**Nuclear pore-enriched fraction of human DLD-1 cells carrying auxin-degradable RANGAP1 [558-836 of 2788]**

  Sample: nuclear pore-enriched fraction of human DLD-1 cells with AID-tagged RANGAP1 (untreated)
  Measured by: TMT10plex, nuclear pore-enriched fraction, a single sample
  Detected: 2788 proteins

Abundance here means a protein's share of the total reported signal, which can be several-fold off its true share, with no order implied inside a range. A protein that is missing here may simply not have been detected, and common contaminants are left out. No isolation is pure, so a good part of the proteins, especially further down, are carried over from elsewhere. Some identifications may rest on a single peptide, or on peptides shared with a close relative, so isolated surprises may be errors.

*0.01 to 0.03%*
AAAS (Aladin): usual location: nucleus and nuclear pore complex; ABCE1 (ATP-binding cassette sub-family E member 1): usual location: cytoplasm and mitochondrion; ABI1 (Abl interactor 1): usual location: cytoplasm and nucleus; ACAA1 (3-ketoacyl-CoA thiolase, peroxisomal): usual location: peroxisome; ACAA2 (3-ketoacyl-CoA thiolase, mitochondrial): usual location: mitochondrion; ACAT1 (Acetyl-CoA acetyltransferase, mitochondrial): usual location: mitochondrion; ACTR5 (Actin-related protein 5): usual location: nucleus and cytoplasm; AFF4 (AF4/FMR2 family member 4): usual location: nucleus and chromosome; AHCTF1 (Protein ELYS): usual location: cytoplasm and nucleus; AIFM1 (Apoptosis-inducing factor 1, mitochondrial): usual location: mitochondrion and cytoplasm; ANAPC1 (Anaphase-promoting complex subunit 1).
AP2A1 (AP-2 complex subunit alpha-1): usual location: cell membrane and membrane; AP2A2 (AP-2 complex subunit alpha-2): usual location: cell membrane and membrane; AP2M1 (AP-2 complex subunit mu): usual location: cell membrane and membrane; API5 (Apoptosis inhibitor 5): usual location: nucleus and cytoplasm; APOBEC3B (DNA dC->dU-editing enzyme APOBEC-3B): usual location: nucleus; AQR (RNA helicase aquarius): usual location: nucleus and nucleoplasm; ARHGAP32 (Rho GTPase-activating protein 32): usual location: postsynaptic density and cell projection; ARPC5 (Actin-related protein 2/3 complex subunit 5): usual location: cytoplasm and cytoskeleton; ATXN2L (Ataxin-2-like protein): usual location: membrane and cytoplasm; BCL7A (B-cell CLL/lymphoma 7 protein family member A); BRD3 (Bromodomain-containing protein 3): usual location: nucleus and chromosome.
BRPF1 (Peregrin): usual location: nucleus and chromosome; C2CD5 (C2 domain-containing protein 5): usual location: cytoplasmic vesicle membrane and cytoplasm; CABIN1 (Calcineurin-binding protein cabin-1): usual location: nucleus; CAMSAP1 (Calmodulin-regulated spectrin-associated protein 1): usual location: cytoplasm and cytoskeleton; CBX2 (Chromobox protein homolog 2): usual location: nucleus and chromosome; CBX4 (E3 SUMO-protein ligase CBX4): usual location: nucleus; CBX8 (Chromobox protein homolog 8): usual location: nucleus; CD2BP2 (CD2 antigen cytoplasmic tail-binding protein 2): usual location: cytoplasm and nucleus; CDC27 (Cell division cycle protein 27 homolog): usual location: nucleus and cytoplasm; CDC73 (Parafibromin): usual location: nucleus; CDK12 (Cyclin-dependent kinase 12): usual location: nucleus.
CDK5RAP2 (CDK5 regulatory subunit-associated protein 2): usual location: cytoplasm and cytoskeleton; CEMIP (Cell migration-inducing and hyaluronan-binding protein): usual location: nucleus and cytoplasm; COIL (Coilin): usual location: nucleus and cajal body; CPSF4 (Cleavage and polyadenylation specificity factor subunit 4): usual location: nucleus; CROCC (Rootletin): usual location: cytoplasm and cytoskeleton; CSTF2T (Cleavage stimulation factor subunit 2 tau variant): usual location: nucleus; CTNNB1 (Catenin beta-1): usual location: cytoplasm and nucleus; CWC22 (Pre-mRNA-splicing factor CWC22 homolog): usual location: nucleus; DARS1 (Aspartate--tRNA ligase, cytoplasmic): usual location: cytoplasm and cytosol; DAZAP1 (DAZ-associated protein 1): usual location: cytoplasm and nucleus; DDX19A (ATP-dependent RNA helicase DDX19A): usual location: cytoplasm and nucleus.
DDX24 (ATP-dependent RNA helicase DDX24): usual location: cytoplasm and nucleus; DDX27 (Probable ATP-dependent RNA helicase DDX27); DENR (Density-regulated protein): usual location: cytoplasm; DHX57 (Putative ATP-dependent RNA helicase DHX57); DIP2B (Disco-interacting protein 2 homolog B): usual location: cell projection and dendrite; DLG5 (Disks large homolog 5): usual location: cell junction and cell membrane; DMAP1 (DNA methyltransferase 1-associated protein 1): usual location: nucleus and cytoplasm; DNAJA1 (DnaJ homolog subfamily A member 1): usual location: membrane and cytoplasm; DNAJB1 (DnaJ homolog subfamily B member 1): usual location: cytoplasm and nucleus; DNAJC2 (DnaJ homolog subfamily C member 2): usual location: nucleus and cytoplasm; DOCK6 (Dedicator of cytokinesis protein 6): usual location: cytoplasm and perinuclear region.
DOCK7 (Dedicator of cytokinesis protein 7): usual location: cell projection and axon; DOCK9 (Dedicator of cytokinesis protein 9): usual location: endomembrane system; DRG1 (Developmentally-regulated GTP-binding protein 1): usual location: nucleus and cytoplasm; EBNA1BP2 (Probable rRNA-processing protein EBP2): usual location: nucleus and nucleolus; EDF1 (Endothelial differentiation-related factor 1): usual location: cytoplasm and nucleus; EEF1A2 (Elongation factor 1-alpha 2): usual location: endoplasmic reticulum; EHMT1 (Histone-lysine N-methyltransferase EHMT1): usual location: nucleus and chromosome; EHMT2 (Histone-lysine N-methyltransferase EHMT2): usual location: nucleus and chromosome; EIF2S1 (Eukaryotic translation initiation factor 2 subunit 1): usual location: cytoplasm and stress granule; EIF3A (Eukaryotic translation initiation factor 3 subunit A): usual location: cytoplasm; EIF4A3 (Eukaryotic initiation factor 4A-III): usual location: nucleus and cytoplasm.
EIF4B (Eukaryotic translation initiation factor 4B); EIF5A (Eukaryotic translation initiation factor 5A-1): usual location: cytoplasm and nucleus; EMG1 (Ribosomal RNA small subunit methyltransferase NEP1): usual location: nucleus and nucleolus; EML3 (Echinoderm microtubule-associated protein-like 3): usual location: cytoplasm and cytoskeleton; EPB41 (Protein 4.1): usual location: cytoplasm and cytoskeleton; EVPL (Envoplakin): usual location: cell junction and desmosome; EXOSC3 (Exosome complex component RRP40): usual location: cytoplasm and nucleus; EXOSC7 (Exosome complex component RRP42): usual location: nucleus and nucleolus; EXOSC8 (Exosome complex component RRP43): usual location: cytoplasm and nucleus; EXOSC9 (Exosome complex component RRP45): usual location: cytoplasm and nucleus; EZH2 (Histone-lysine N-methyltransferase EZH2): usual location: nucleus.
FAM120A (Constitutive coactivator of PPAR-gamma-like protein 1): usual location: cytoplasm and cell membrane; FAM169A (Soluble lamin-associated protein of 75 kDa): usual location: nucleus; FLII (Protein flightless-1 homolog): usual location: nucleus and cytoplasm; FLOT1 (Flotillin-1): usual location: cell membrane and endosome; FLOT2 (Flotillin-2): usual location: cell membrane and membrane; FNDC3A (Fibronectin type-III domain-containing protein 3A): usual location: Golgi; GDF15 (Growth/differentiation factor 15): usual location: secreted; GNL3 (Guanine nucleotide-binding protein-like 3): usual location: nucleus and nucleolus; GPATCH8 (G patch domain-containing protein 8); GTF2H1 (General transcription factor IIH subunit 1): usual location: nucleus; GTF2I (General transcription factor II-I): usual location: cytoplasm and nucleus.
GTF3C3 (General transcription factor 3C polypeptide 3): usual location: nucleus; GTF3C5 (General transcription factor 3C polypeptide 5): usual location: nucleus; HIRA (Protein HIRA): usual location: nucleus and pml body; HMGA1 (High mobility group protein HMG-I/HMG-Y): usual location: nucleus and chromosome; HMGB3 (High mobility group protein B3): usual location: nucleus and chromosome; HMGN1 (Non-histone chromosomal protein HMG-14): usual location: nucleus and cytoplasm; HNRNPH1 (Heterogeneous nuclear ribonucleoprotein H): usual location: nucleus and nucleoplasm; HSP90AB1 (Heat shock protein HSP 90-beta): usual location: cytoplasm and melanosome; HSP90B1 (Endoplasmin): usual location: endoplasmic reticulum and sarcoplasmic reticulum lumen; HSPB1 (Heat shock protein beta-1): usual location: cytoplasm and nucleus; IMPDH2 (Inosine-5'-monophosphate dehydrogenase 2): usual location: cytoplasm and nucleus.
ITGA6 (Integrin alpha-6): usual location: cell membrane; ITPRID2 (Protein ITPRID2): usual location: cytoplasm; JMJD1C (Probable JmjC domain-containing histone demethylation protein 2C): usual location: nucleus; KARS1 (Lysine--tRNA ligase): usual location: cytoplasm and cytosol; KAT7 (Histone acetyltransferase KAT7): usual location: nucleus and chromosome; KDM1B (Lysine-specific histone demethylase 2): usual location: nucleus and chromosome; KDM2A (Lysine-specific demethylase 2A): usual location: nucleus and nucleoplasm; KIF20B (Kinesin-like protein KIF20B): usual location: nucleus and cytoplasm; KPNB1 (Importin subunit beta-1): usual location: cytoplasm and nucleus; LAMA3 (Laminin subunit alpha-3): usual location: secreted and extracellular space; LRWD1 (Leucine-rich repeat and WD repeat-containing protein 1): usual location: nucleus and chromosome.
LSR (Lipolysis-stimulated lipoprotein receptor): usual location: cell membrane and cell junction; LYAR (Cell growth-regulating nucleolar protein): usual location: nucleus and nucleolus; MACROH2A1 (Core histone macro-H2A.1): usual location: nucleus and chromosome; MAD1L1 (Mitotic spindle assembly checkpoint protein MAD1): usual location: nucleus and chromosome; MAGI1 (Membrane-associated guanylate kinase, WW and PDZ domain-containing protein 1): usual location: cell junction and tight junction; MAGI3 (Membrane-associated guanylate kinase, WW and PDZ domain-containing protein 3): usual location: cell membrane and cell junction; MAP4K4 (Mitogen-activated protein kinase kinase kinase kinase 4): usual location: cytoplasm; MARS1 (Methionine--tRNA ligase, cytoplasmic): usual location: cytoplasm and cytosol; MDC1 (Mediator of DNA damage checkpoint protein 1): usual location: nucleus and chromosome; MED13 (Mediator of RNA polymerase II transcription subunit 13): usual location: nucleus; MED15 (Mediator of RNA polymerase II transcription subunit 15): usual location: cytoplasm and nucleus.
MED16 (Mediator of RNA polymerase II transcription subunit 16): usual location: nucleus; MED17 (Mediator of RNA polymerase II transcription subunit 17): usual location: nucleus; MED4 (Mediator of RNA polymerase II transcription subunit 4): usual location: nucleus; MIDEAS (Mitotic deacetylase-associated SANT domain protein): usual location: nucleus; MIOS (GATOR2 complex protein MIOS): usual location: lysosome; MLLT3 (Protein AF-9): usual location: nucleus and chromosome; MOGS (Mannosyl-oligosaccharide glucosidase): usual location: endoplasmic reticulum; MTCL1 (Microtubule cross-linking factor 1): usual location: lateral cell membrane and apical cell membrane; MTDH (Protein LYRIC): usual location: endoplasmic reticulum and nucleus; MTUS1 (Microtubule-associated tumor suppressor 1): usual location: mitochondrion and Golgi; MUC5AC (Mucin-5AC): usual location: secreted.
MYBBP1A (Myb-binding protein 1A): usual location: cytoplasm and nucleus; MYO5A (Unconventional myosin-Va); MYO5B (Unconventional myosin-Vb): usual location: cytoplasm; NARS1 (Asparagine--tRNA ligase, cytoplasmic): usual location: cytoplasm; NCAPH (Condensin complex subunit 2): usual location: nucleus and cytoplasm; NCOA5 (Nuclear receptor coactivator 5): usual location: nucleus; NDC1 (Nucleoporin NDC1): usual location: nucleus and nuclear pore complex; NEBL (Nebulette): usual location: cytoplasm; NELFE (Negative elongation factor E): usual location: nucleus and chromosome; NFIC (Nuclear factor 1 C-type): usual location: nucleus; NFRKB (Nuclear factor related to kappa-B-binding protein): usual location: nucleus.
NHS (Actin remodeling regulator NHS): usual location: apical cell membrane and cell projection; NIP7 (60S ribosome subunit biogenesis protein NIP7 homolog): usual location: nucleus and nucleolus; NKRF (NF-kappa-B-repressing factor): usual location: nucleus and nucleolus; NMT1 (Glycylpeptide N-tetradecanoyltransferase 1): usual location: cytoplasm and cytosol; NSMCE2 (E3 SUMO-protein ligase NSE2): usual location: nucleus and chromosome; NSMCE4A (Non-structural maintenance of chromosomes element 4 homolog A): usual location: nucleus and chromosome; NUFIP2 (FMR1-interacting protein NUFIP2): usual location: nucleus and cytoplasm; OCLN (Occludin): usual location: cell membrane and cell junction; ODF2 (Outer dense fiber protein 2): usual location: cytoplasm and cytoskeleton; ORC2 (Origin recognition complex subunit 2): usual location: nucleus; PABPC1 (Polyadenylate-binding protein 1): usual location: cytoplasm and stress granule.
PAF1 (RNA polymerase II-associated factor 1 homolog): usual location: nucleus; PALLD (Palladin): usual location: cytoplasm and cytoskeleton; PARD3 (Partitioning defective 3 homolog): usual location: cytoplasm and endomembrane system; PATJ (InaD-like protein): usual location: cell junction and tight junction; PAXBP1 (PAX3- and PAX7-binding protein 1): usual location: nucleus; PHC2 (Polyhomeotic-like protein 2): usual location: nucleus; PHF5A (PHD finger-like domain-containing protein 5A): usual location: nucleus; PIN4 (Peptidyl-prolyl cis-trans isomerase NIMA-interacting 4): usual location: nucleus and nucleolus; PLCB3 (1-phosphatidylinositol 4,5-bisphosphate phosphodiesterase beta-3): usual location: cytoplasm and membrane; PLEKHA6 (Pleckstrin homology domain-containing family A member 6); PLEKHA7 (Pleckstrin homology domain-containing family A member 7): usual location: cell junction and adherens junction.
PLK1 (Serine/threonine-protein kinase PLK1): usual location: nucleus and chromosome; PNPT1 (Polyribonucleotide nucleotidyltransferase 1, mitochondrial): usual location: cytoplasm and mitochondrion; POLR1G (DNA-directed RNA polymerase I subunit RPA34): usual location: nucleus and nucleolus; POLR2A (DNA-directed RNA polymerase II subunit RPB1); POP1 (Ribonucleases P/MRP protein subunit POP1): usual location: nucleus and nucleolus; PPIA (Peptidyl-prolyl cis-trans isomerase A): usual location: cytoplasm and secreted; PPIH (Peptidyl-prolyl cis-trans isomerase H): usual location: nucleus and cytoplasm; PPIL1 (Peptidyl-prolyl cis-trans isomerase-like 1): usual location: nucleus; PPP1R9A (Neurabin-1): usual location: cytoplasm and cytoskeleton; PRDX2 (Peroxiredoxin-2): usual location: cytoplasm; PRPF3 (U4/U6 small nuclear ribonucleoprotein Prp3): usual location: nucleus.
PRRC2A (Protein PRRC2A): usual location: cytoplasm and nucleus; PTPN13 (Tyrosine-protein phosphatase non-receptor type 13): usual location: cytoplasm and cytoskeleton; PWP1 (Periodic tryptophan protein 1 homolog): usual location: nucleus and nucleolus; PYCR1 (Pyrroline-5-carboxylate reductase 1, mitochondrial): usual location: mitochondrion; RACGAP1 (Rac GTPase-activating protein 1): usual location: nucleus and cytoplasm; RBBP5 (Retinoblastoma-binding protein 5): usual location: nucleus; RBM15B (Putative RNA-binding protein 15B): usual location: nucleus and nucleoplasm; RBM17 (Splicing factor 45): usual location: nucleus; RBM26 (RNA-binding protein 26); RBM27 (RNA-binding protein 27): usual location: cytoplasm and nucleus; RBM33 (RNA-binding protein 33): usual location: nucleus and cytoplasm.
RBMXL1 (RNA binding motif protein, X-linked-like-1): usual location: nucleus; RBPJ (Recombining binding protein suppressor of hairless): usual location: nucleus and cytoplasm; RCL1 (RNA 3'-terminal phosphate cyclase-like protein): usual location: nucleus and nucleolus; RDX (Radixin): usual location: cell membrane and cytoplasm; RFC2 (Replication factor C subunit 2): usual location: nucleus; RFC4 (Replication factor C subunit 4): usual location: nucleus; RGPD5 (RANBP2-like and GRIP domain-containing protein 5/6): usual location: cytoplasm; RPL10A (Large ribosomal subunit protein uL1): usual location: cytoplasm; RPL23 (Large ribosomal subunit protein uL14): usual location: cytoplasm; RPL24 (Large ribosomal subunit protein eL24): usual location: cytoplasm; RPL3 (Large ribosomal subunit protein uL3): usual location: nucleus and nucleolus.
RPL6 (Large ribosomal subunit protein eL6): usual location: cytoplasm and cytosol; RPN1 (Dolichyl-diphosphooligosaccharide--protein glycosyltransferase subunit 1): usual location: endoplasmic reticulum and melanosome; RPS12 (Small ribosomal subunit protein eS12): usual location: cytoplasm and nucleus; RPS19 (Small ribosomal subunit protein eS19): usual location: cytoplasm and nucleus; RPS27 (Small ribosomal subunit protein eS27): usual location: cytoplasm and nucleus; RPS3 (Small ribosomal subunit protein uS3): usual location: cytoplasm and nucleus; RRP15 (RRP15-like protein); RRP1B (Ribosomal RNA processing protein 1 homolog B): usual location: nucleus and nucleolus; RSBN1 (Lysine-specific demethylase 9): usual location: nucleus; RSBN1L (Lysine-specific demethylase RSBN1L): usual location: nucleus; RTF1 (RNA polymerase-associated protein RTF1 homolog): usual location: nucleus and nucleoplasm.
RUNX2 (Runt-related transcription factor 2): usual location: nucleus and cytoplasm; SARG (Specifically androgen-regulated gene protein): usual location: cytoplasm; SEPTIN6 (Septin-6): usual location: cytoplasm and cytoskeleton; SF1 (Splicing factor 1): usual location: nucleus; SH3D19 (SH3 domain-containing protein 19): usual location: cytoplasm and nucleus; SHROOM3 (Protein Shroom3): usual location: cell junction and adherens junction; SKIC8 (Superkiller complex protein 8): usual location: nucleus and cytoplasm; SKP1 (S-phase kinase-associated protein 1); SNRPA1 (U2 small nuclear ribonucleoprotein A'): usual location: nucleus; SNRPD3 (Small nuclear ribonucleoprotein Sm D3): usual location: cytoplasm and cytosol; SORBS2 (Sorbin and SH3 domain-containing protein 2): usual location: cytoplasm and perinuclear region.
SPATS2L (SPATS2-like protein): usual location: cytoplasm and nucleus; SPECC1 (Cytospin-B): usual location: nucleus and membrane; SPTY2D1 (Protein SPT2 homolog): usual location: nucleus and nucleolus; SRCAP (Helicase SRCAP): usual location: nucleus; SREK1 (Splicing regulatory glutamine/lysine-rich protein 1): usual location: nucleus; SRPK1 (SRSF protein kinase 1): usual location: cytoplasm and nucleus; SRSF10 (Serine/arginine-rich splicing factor 10): usual location: nucleus and cytoplasm; SRSF2 (Serine/arginine-rich splicing factor 2): usual location: nucleus and nucleoplasm; SRSF4 (Serine/arginine-rich splicing factor 4): usual location: nucleus; SRSF6 (Serine/arginine-rich splicing factor 6): usual location: nucleus; SRSF7 (Serine/arginine-rich splicing factor 7): usual location: nucleus and cytoplasm.
STAG1 (Cohesin subunit SA-1): usual location: nucleus and chromosome; SUMO1 (Small ubiquitin-related modifier 1): usual location: nucleus and cytoplasm; SUMO3 (Small ubiquitin-related modifier 3): usual location: cytoplasm and nucleus; SUN1 (SUN domain-containing protein 1): usual location: nucleus; SUV39H2 (Histone-lysine N-methyltransferase SUV39H2): usual location: nucleus and chromosome; TAF5 (Transcription initiation factor TFIID subunit 5): usual location: nucleus; TAF9 (Transcription initiation factor TFIID subunit 9): usual location: nucleus; TARS1 (Threonine--tRNA ligase 1, cytoplasmic): usual location: cytoplasm; TCF20 (Transcription factor 20): usual location: nucleus; TENT4B (Terminal nucleotidyltransferase 4B): usual location: nucleus and nucleolus; TFIP11 (Tuftelin-interacting protein 11): usual location: cytoplasm and nucleus.
TGFBI (Transforming growth factor-beta-induced protein ig-h3): usual location: secreted and extracellular space; THYN1 (Thymocyte nuclear protein 1): usual location: nucleus; TLK2 (Serine/threonine-protein kinase tousled-like 2): usual location: nucleus and nucleoplasm; TMA16 (Translation machinery-associated protein 16): usual location: nucleus; TMOD3 (Tropomodulin-3): usual location: cytoplasm and cytoskeleton; TNC (Tenascin): usual location: secreted and extracellular space; TOX4 (TOX high mobility group box family member 4): usual location: nucleus and chromosome; TUBB6 (Tubulin beta-6 chain): usual location: cytoplasm and cytoskeleton; TXLNA (Alpha-taxilin); TXLNG (Gamma-taxilin): usual location: nucleus and cytoplasm; UBP1 (Upstream-binding protein 1): usual location: nucleus.
UGP2 (UTP--glucose-1-phosphate uridylyltransferase): usual location: cytoplasm; UIMC1 (BRCA1-A complex subunit RAP80): usual location: nucleus; UTP25 (U3 small nucleolar RNA-associated protein 25 homolog): usual location: nucleus and nucleolus; VAPA (Vesicle-associated membrane protein-associated protein A): usual location: endoplasmic reticulum and cell membrane; VCP (Transitional endoplasmic reticulum ATPase): usual location: cytoplasm and cytosol; VDAC3 (Non-selective voltage-gated ion channel VDAC3): usual location: mitochondrion and membrane; VPS72 (Vacuolar protein sorting-associated protein 72 homolog): usual location: nucleus; VRK2 (Serine/threonine-protein kinase VRK2): usual location: cytoplasm and endoplasmic reticulum; WAC (WW domain-containing adapter protein with coiled-coil): usual location: nucleus; WBP11 (WW domain-binding protein 11): usual location: nucleus and cytoplasm; WDR11 (WD repeat-containing protein 11): usual location: cytoplasm and cytoskeleton.
WDR89 (WD repeat-containing protein 89); XRN1 (5'-3' exoribonuclease 1): usual location: cytoplasm; XRN2 (5'-3' exoribonuclease 2): usual location: nucleus and nucleolus; YARS1 (Tyrosine--tRNA ligase, cytoplasmic): usual location: cytoplasm and nucleus; YARS2 (Tyrosine--tRNA ligase, mitochondrial): usual location: mitochondrion; YTHDC2 (3'-5' RNA helicase YTHDC2): usual location: cytoplasm and perinuclear region; YTHDF3 (YTH domain-containing family protein 3): usual location: cytoplasm and cytosol; YY1 (Transcriptional repressor protein YY1): usual location: nucleus; ZC3H4 (Zinc finger CCCH domain-containing protein 4): usual location: chromosome; ZC3HAV1 (Zinc finger CCCH-type antiviral protein 1): usual location: cytoplasm and nucleus; ZMYM3 (Zinc finger MYM-type protein 3): usual location: nucleus.
ZMYM4 (Zinc finger MYM-type protein 4); ZNF318 (Zinc finger protein 318): usual location: nucleus; ZNF592 (Zinc finger protein 592): usual location: nucleus; ZNF687 (Zinc finger protein 687): usual location: cytoplasm and nucleus.